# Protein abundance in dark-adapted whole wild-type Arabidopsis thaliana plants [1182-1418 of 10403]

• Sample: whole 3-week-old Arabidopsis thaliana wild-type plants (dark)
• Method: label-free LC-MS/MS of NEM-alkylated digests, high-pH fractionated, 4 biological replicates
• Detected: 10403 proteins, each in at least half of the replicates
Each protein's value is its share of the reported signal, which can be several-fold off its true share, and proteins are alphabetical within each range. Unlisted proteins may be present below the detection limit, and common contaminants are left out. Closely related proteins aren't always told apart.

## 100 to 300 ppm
gene name,accession,name
ABCE2,Q8LPJ4,ABC transporter E family member 2
ACBP6,P57752,Acyl-CoA-binding domain-containing protein 6
ACT1,P0CJ46,Actin-1
AGD9,Q9FIQ0,Probable ADP-ribosylation factor GTPase-activating protein AGD9
ALATS,P36428,Alanine--tRNA ligase
ALP,A8MQZ1,Aleurain-like protease
ALY2,Q8L719,THO complex subunit 4B
ALY4,Q6NQ72,THO complex subunit 4D
ANNAT4,A0A1P8B1L4,Annexin 4
AOC2,Q9LS02,"Allene oxide cyclase 2, chloroplastic"
ASPG1,Q9LS40,Protein ASPARTIC PROTEASE IN GUARD CELL 1
At1g01800,Q94K30,AT1G01800 protein
At1g04040,Q9ZWC4,At1g04040/F21M11_2
At1g09620,F4I116,"Leucine--tRNA ligase, cytoplasmic"
At1g17220,Q9SHI1,"Translation initiation factor IF-2, chloroplastic"
At1g26750,F4HPB7,Mitoc_mL59 domain-containing protein
At1g27900,Q93Y16,Probable pre-mRNA-splicing factor ATP-dependent RNA helicase DEAH4
At1g29530,Q6NL08,At1g29530
At1g30630,Q9SA78,Coatomer subunit epsilon-1
At1g33811,Q8L5Z1,GDSL esterase/lipase At1g33811
At1g36730,Q9C8F1,Probable eukaryotic translation initiation factor 5-1
At1g44835,Q8GXG9,YbaK/aminoacyl-tRNA synthetase-associated domain-containing protein
At1g65200,F4I9V7,Ubiquitin carboxyl-terminal hydrolase-related protein
At1g65270,O80798,AT1G65270 protein
At1g67280,Q8W593,"Probable lactoylglutathione lyase, chloroplastic"
At1g72230,Q9C7T2,At1g72230/T9N14_17
At2g03510,Q9ZQ87,Expressed protein
At2g18110,Q9SI20,Elongation factor 1-delta 2
At2g24681,A0A1P8AXE2,AP2/B3-like transcriptional factor family protein
At2g32640,Q0WVA1,Lycopene beta/epsilon cyclase protein
At2g32650,O48852,Plastid transcriptionally active 18
At2g33255,Q8RYE9,Haloacid dehalogenase-like hydrolase domain-containing protein At2g33255
At2g34460,Q8H124,"Uncharacterized protein At2g34460, chloroplastic"
At2g37540,O80924,NAD(P)-binding Rossmann-fold superfamily protein
At2g43640,F4IS20,Signal recognition particle 14 kDa protein
At2g44310,O64866,Calcium-binding EF-hand family protein
At2g45990,O82790,AT2G45990 protein
AT2G46630,Q9ZNU3,Putative extensin
At3g10405,A0JQ78,At3g10405
At3g13930,Q8RWN9,"Dihydrolipoyllysine-residue acetyltransferase component 2 of pyruvate dehydrogenase complex, mitochondrial"
At3g18410,Q94C12,NADH dehydrogenase [ubiquinone] 1 beta subcomplex subunit 10-B
AT3G19240,Q9LJK5,Dem protein
At3g21360,Q9LIG0,Clavaminate synthase-like protein At3g21360
At3g45050,B9DG54,AT3G45050 protein
AT4G01883,Q1G3L2,Polyketide cyclase / dehydrase and lipid transport protein
At4g05090,Q9M0Y6,"Putative 3'(2'),5'-bisphosphate nucleotidase, mitochondrial"
At4g16800,F4JML5,"Probable enoyl-CoA hydratase 2, mitochondrial"
At4g24830,Q9SZX3,"Argininosuccinate synthase, chloroplastic"
At4g28025,F4JKG2,Chlorophyll A-B binding protein
At4g29120,Q9SZE1,"Probable 3-hydroxyisobutyrate dehydrogenase-like 1, mitochondrial"
At4g29680,Q9SU83,Alkaline-phosphatase-like family protein
At4g30620,Q9M098,"Nucleoid-associated protein At4g30620, chloroplastic"
AT4G33540,Q8RWE1,Metallo-beta-lactamase family protein
At4g33760,F4JJT9,"Aspartate--tRNA ligase, chloroplastic/mitochondrial"
At4g38550,A0A1P8B5D8,Phospholipase-like protein (PEARLI 4) family protein
At4g39860,Q8VZT1,Hematological/neurological-like protein
At4g39970,Q680K2,Haloacid dehalogenase-like hydrolase domain-containing protein At4g39970
At5g11770,Q42577,"NADH dehydrogenase [ubiquinone] iron-sulfur protein 7, mitochondrial"
At5g22880,Q9FFC0,Histone H2B.10
At5g23400,Q9FHL8,Disease resistance protein-like
At5g27470,Q39230,"Serine--tRNA ligase, cytoplasmic"
At5g27560,A0A1R7T377,"DUF1995 domain protein, putative (DUF1995)"
At5g42220,Q8L745,AT5g42220/K5J14_2
At5g45170,Q6NMA9,At5g45170
AT5G51010,Q9FI47,Rubredoxin-like superfamily protein
At5g58090,Q93Z08,"Glucan endo-1,3-beta-glucosidase 6"
At5g59870,Q9FJE8,Probable histone H2A.7
AT5G66090,Q9FKX3,Cell wall integrity/stress response component
ATPC,Q96250,"ATP synthase subunit gamma, mitochondrial"
atpI,P56758,"ATP synthase subunit a, chloroplastic"
BGLU44,Q9LV33,Beta-glucosidase 44
BIB,Q944L3,Zinc finger protein BALDIBIS
BLP3,Q93W03,AT3g56130/F18O21_90
BPP2,Q9S7V5,At3g09000
CBR1,Q9ZNT1,NADH--cytochrome b5 reductase 1
CBSX1,O23193,"CBS domain-containing protein CBSX1, chloroplastic"
CDC5,P92948,Cell division cycle 5-like protein
CLD1,F4KBJ3,Alpha/beta-Hydrolases superfamily protein
CLMP1,O48802,Protein CLMP1
CPEFG,Q9SI75,"Elongation factor G, chloroplastic"
CPN60,P29197,"Chaperonin CPN60, mitochondrial"
CURT1C,Q9M812,"Protein CURVATURE THYLAKOID 1C, chloroplastic"
CYP19-4,Q8LDP4,Peptidyl-prolyl cis-trans isomerase CYP19-4
DEK2,Q84JB7,DEK domain-containing chromatin-associated protein 2
DHAR2,Q9FRL8,Glutathione S-transferase DHAR2
DHS2,Q00218,"Phospho-2-dehydro-3-deoxyheptonate aldolase 2, chloroplastic"
DSK2A,Q9SII9,Ubiquitin domain-containing protein DSK2a
ECT2,F4JDC2,Evolutionarily conserved C-terminal region 2
EIF(ISO)4E,O04663,Eukaryotic translation initiation factor isoform 4E
EIF4E1,O23252,Eukaryotic translation initiation factor 4E-1
EMB2769,Q9LK52,Cwf15 / Cwc15 cell cycle control family protein
EMB3003,Q9C8P0,"Dihydrolipoyllysine-residue acetyltransferase component 5 of pyruvate dehydrogenase complex, chloroplastic"
EPSIN2,Q67YI9,Clathrin interactor EPSIN 2
F18O21_250,Q9LYL4,Potassium transporter
F24G16.11,Q8VZ93,Allyl alcohol dehydrogenase-like protein
F26G5_50,Q9LXQ2,At3g44100
F7A7.17,Q9M011,Light-inducible protein ATLS1
FAP1,Q9M1X2,Fatty-acid-binding protein 1
FFC,P37107,"Signal recognition particle subunit SRP54, chloroplastic"
FH2,O22824,Formin-like protein 2
FUC1,Q8GW72,Alpha-L-fucosidase 1
GAMMACA2,Q9C6B3,"Gamma carbonic anhydrase 2, mitochondrial"
GLU1,Q9ZNZ7,"Ferredoxin-dependent glutamate synthase 1, chloroplastic/mitochondrial"
GLUTRBP,Q9LU39,"Glutamyl-tRNA reductase-binding protein, chloroplastic"
GLY3,Q9C8L4,"Persulfide dioxygenase ETHE1 homolog, mitochondrial"
GLYR2,F4I907,"Glyoxylate/succinic semialdehyde reductase 2, chloroplastic"
GPX8,Q8LBU2,Probable glutathione peroxidase 8
GSTF7,Q9SRY5,Glutathione S-transferase F7
GSTU17,Q9FUS8,Glutathione S-transferase U17
HCF164,O23166,"Thioredoxin-like protein HCF164, chloroplastic"
HEXO3,Q8L7S6,Beta-hexosaminidase 3
HON5,Q4V3D1,At1g48620
HOZ,Q8LDU1,"Non-canonical heme oxygenase HOZ, chloroplastic"
HP30-2,Q9FLT9,Chloroplastic import inner membrane translocase subunit HP30-2
HPAT1,Q8W4E6,Hydroxyproline O-arabinosyltransferase 1
HPR2,Q9CA90,Glyoxylate/hydroxypyruvate reductase A HPR2
HSP60-2,F4IVR2,Heat shock protein 60-2
I-2,Q9LTK0,Protein phosphatase inhibitor 2
IRP1,Q9SFU7,AT3g07170/T1B9_17
ISTL1,Q9XIC8,F23M19.10
LPA3,Q8H0W0,Protein LPA3
LPD1,Q9M5K3,"Dihydrolipoyl dehydrogenase 1, mitochondrial"
LSM2,Q1H595,Sm-like protein LSM2
LSM4,F4K4E3,Sm-like protein LSM4
LTP1,Q42589,Non-specific lipid-transfer protein 1
M3E9.200,Q93XY7,Antitermination NusB domain-containing protein
MAG5,Q9FGK9,Protein transport protein SEC16A homolog
MIC60,Q9ASV5,"MICOS complex subunit MIC60, mitochondrial"
MJC20.7,F4K000,Metal-dependent protein hydrolase
ML3,Q9FF98,MD-2-related lipid-recognition protein 3
MORF8,Q9LKA5,"Multiple organellar RNA editing factor 8, chloroplastic/mitochondrial"
MOS4,Q949S9,Pre-mRNA-splicing factor SPF27 homolog
MPH1,Q9FL44,Protein MAINTENANCE OF PSII UNDER HIGH LIGHT 1
MPT3,Q9FMU6,"Mitochondrial phosphate carrier protein 3, mitochondrial"
MQD19.19,Q9FG81,Aluminum induced protein with YGL and LRDR motifs
MRN1,Q9FJV8,Marneral synthase
MRO11.4,Q9FF88,At5g23920
MS2,Q9SRV5,5-methyltetrahydropteroyltriglutamate--homocysteine methyltransferase 2
MSRB1,Q9C8M2,"Peptide methionine sulfoxide reductase B1, chloroplastic"
MTERF12,F4JK28,Mitochondrial transcription termination factor family protein
MXI22.1,Q945N1,AT5g50310/MXI22_1
NAD7,P93306,NADH dehydrogenase [ubiquinone] iron-sulfur protein 2
NADP-ME2,Q9LYG3,NADP-dependent malic enzyme 2
ndhU,Q84VQ4,"NAD(P)H-quinone oxidoreductase subunit U, chloroplastic"
NIFU2,Q93W20,"NifU-like protein 2, chloroplastic"
NSP2,O49326,Thiohydroximate-O-sulfate sulfur/sulfate-lyase (nitrile-forming) NSP2
OMR1,Q9ZSS6,"Threonine dehydratase biosynthetic, chloroplastic"
OTC,O50039,"Ornithine transcarbamylase, chloroplastic"
OVA3,Q9FEA2,"Glutamate--tRNA ligase, chloroplastic/mitochondrial"
PAB2,P42731,Polyadenylate-binding protein 2
PAB4,O22173,Polyadenylate-binding protein 4
PBG1,Q7DLR9,Proteasome subunit beta type-4
PCMP-E22,Q1PFA6,Pentatricopeptide repeat-containing protein At2g02750
PDH2,Q38799,"Pyruvate dehydrogenase E1 component subunit beta-1, mitochondrial"
PDS5C,Q8GUP3,Sister chromatid cohesion protein PDS5 homolog C
PER70,Q9FMI7,Peroxidase 70
PEX22,Q9LSX7,Peroxisome biogenesis protein 22
PGD1,Q9SH69,"6-phosphogluconate dehydrogenase, decarboxylating 1, chloroplastic"
PGRL1A,Q8H112,"PGR5-like protein 1A, chloroplastic"
PHOS32,Q8VYN9,Universal stress protein PHOS32
PK,Q8W1X2,Pyridoxal kinase
PKP2,Q9FLW9,Plastidial pyruvate kinase 2
PLAT2,Q9SIE7,PLAT domain-containing protein 2
PME3,O49006,Pectinesterase/pectinesterase inhibitor 3
PNSB4,A0A1P8AS98,NDH dependent flow 6
PPC2,Q5GM68,Phosphoenolpyruvate carboxylase 2
PSAT2,Q9SHP0,"Phosphoserine aminotransferase 2, chloroplastic"
PUX4,Q8RWU7,Plant UBX domain-containing protein 4
PUX5,Q7Y175,Plant UBX domain-containing protein 5
RAD23C,F4JD57,Ubiquitin receptor RAD23
RANBP1B,Q8RWG8,Ran-binding protein 1 homolog b
RANBP1C,P92985,Ran-binding protein 1 homolog c
RD29A,Q06738,Low-temperature-induced 78 kDa protein
RHIP1,Q84K90,RGS1-HXK1-interacting protein 1
RPL10AC,P59231,Large ribosomal subunit protein uL1x
RPL19C,P49693,Large ribosomal subunit protein eL19y
RPL21E,Q9FDZ9,Large ribosomal subunit protein eL21x/eL21w
rpl33,P56796,Large ribosomal subunit protein bL33c
RPL5B,P49227,Large ribosomal subunit protein uL18y
RPN11,Q9LT08,26S proteasome non-ATPase regulatory subunit 14 homolog
RPN8A,O24412,26S proteasome non-ATPase regulatory subunit 7 homolog A
RPN9A,Q8RWF0,26S proteasome non-ATPase regulatory subunit 13 homolog A
RSZ22,O81126,Serine/arginine-rich splicing factor RSZ22
S-ACP-DES5,Q9M879,"Stearoyl-[acyl-carrier-protein] 9-desaturase 5, chloroplastic"
SAL1,Q42546,"3'(2'),5'-bisphosphate nucleotidase 1"
SCPL25,Q8L9Y0,Serine carboxypeptidase-like 25
SCPL26,Q9ZQQ0,Serine carboxypeptidase-like 26
SCPL29,Q949Q7,Serine carboxypeptidase-like 29
SCPL34,Q0WPR4,Serine carboxypeptidase-like 34
SE,Q9ZVD0,Serrate RNA effector molecule
SMT2,Q39227,24-methylenesterol C-methyltransferase 2
SNAP33,Q9S7P9,SNAP25 homologous protein SNAP33
SP1L3,Q9S7P8,Protein SPIRAL1-like 3
SPDSYN1,Q9ZUB3,Spermidine synthase 1
SPI-1,Q9C8W7,At1g71950
SRP19,Q943Z6,Signal recognition particle 19 kDa protein
SSU2,Q9ZW84,3-isopropylmalate dehydratase small subunit 2
SUFE1,Q84W65,"SufE-like protein 1, chloroplastic/mitochondrial"
SYP122,Q9SVC2,Syntaxin-122
T16O11.17,Q9SR89,At3g08890
T18D12_110,Q9M236,Initiation factor 4F subunit (DUF1350)
T20H2.2,Q8W456,Thioredoxin superfamily protein
T22P22_200,Q9LYF0,At5g11810
T6D9_70,Q9M169,Hydrolase family protein / HAD-superfamily protein
TAF15B,Q94KD0,Transcription initiation factor TFIID subunit 15b
TET8,Q8S8Q6,Tetraspanin-8
TIF3K1,Q9SZA3,Eukaryotic translation initiation factor 3 subunit K
TMN12,F4JRE0,Transmembrane 9 superfamily member 12
TOC159,O81283,"Translocase of chloroplast 159, chloroplastic"
TOL1,Q9LFL3,TOM1-like protein 1
TOL3,Q9LPL6,TOM1-like protein 3
TOM7-1,Q9ASY8,Mitochondrial import receptor subunit TOM7-1
TPR8,F4JG03,Tetratricopeptide repeat (TPR)-like superfamily protein
TPX2,F4I2H7,Protein TPX2
TRX5,Q39241,Thioredoxin H5
TUBA5,B9DHQ0,Tubulin alpha-5 chain
U2B'',O22922,U2 small nuclear ribonucleoprotein B''
UBA2C,Q9LKA4,UBP1-associated protein 2C
UCH3,Q8GWE1,Ubiquitin carboxyl-terminal hydrolase 3
UEV1C,Q9SJ44,Ubiquitin-conjugating enzyme E2 variant 1C
UGP2,Q9M9P3,UTP--glucose-1-phosphate uridylyltransferase 2
WBC30,Q9SJK6,Putative white-brown complex homolog protein 30
WCRKC1,Q9FG36,"Thioredoxin-like 3-1, chloroplastic"
WDL4,Q9SJ62,Protein WVD2-like 4
WDL5,Q94C48,Protein WVD2-like 5
WIN1,Q9M8M7,"Acetylornithine aminotransferase, chloroplastic/mitochondrial"
XCP2,Q9LM66,Cysteine protease XCP2
Y3IP1,Q9LU01,"Ycf3-interacting protein 1, chloroplastic"

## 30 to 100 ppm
gene name,accession,protein name
AGD5,Q9FL69,ADP-ribosylation factor GTPase-activating protein AGD5
ALAAT1,F4I7I0,"Alanine aminotransferase 1, mitochondrial"
At2g45180,Q42044,At2g45180
CP31B,Q9FGS0,"RNA-binding protein CP31B, chloroplastic"
IMDH2,P93832,"3-isopropylmalate dehydrogenase 2, chloroplastic"
NFYC9,Q8L4B2,Nuclear transcription factor Y subunit C-9
PAB,F4JJY7,Cyclin delta-3
PAC,Q39089,"Protein PALE CRESS, chloroplastic"
SC35,Q9FMG4,Serine/arginine-rich splicing factor SC35